**Dmel\CG1440 – Bleomycin hydrolase in Drosophila melanogaster [X2JEJ0]**

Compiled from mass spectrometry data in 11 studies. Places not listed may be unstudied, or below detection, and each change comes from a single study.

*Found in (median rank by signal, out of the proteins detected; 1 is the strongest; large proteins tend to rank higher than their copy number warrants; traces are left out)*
- embryo  no. 360 of 1600 (1 study)
- prepupa  no. 740 of 6900 (1 study)
- head  no. 650 of 5100 (2 studies, 650 to 660)
- testis  no. 760 of 5700 (1 study)
- whole body  no. 730 of 4300 (2 studies, 530 to 930)
- larva  no. 950 of 5100 (2 studies, 680 to 1200)
- flight muscle  no. 700 of 2200 (1 study)
- S2 cells  no. 550 of 1400 (1 study)
- S2 cells (Drosophila melanogaster with Cricket paralysis virus)  no. 560 of 1400 (1 study)

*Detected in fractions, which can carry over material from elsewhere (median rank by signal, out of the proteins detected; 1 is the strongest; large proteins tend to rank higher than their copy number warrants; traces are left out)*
- brain, mitochondria  no. 310 of 2000 (1 study)

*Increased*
- POLγ exonuclease-deficient mtDNA mutator vs tamas wild-type control [fat body of third instar Drosophila melanogaster larvae]: 1.8× (n=4)

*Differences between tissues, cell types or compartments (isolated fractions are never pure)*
- jump muscle vs flight muscle [Drosophila melanogaster]: 1.4× lower (n=2)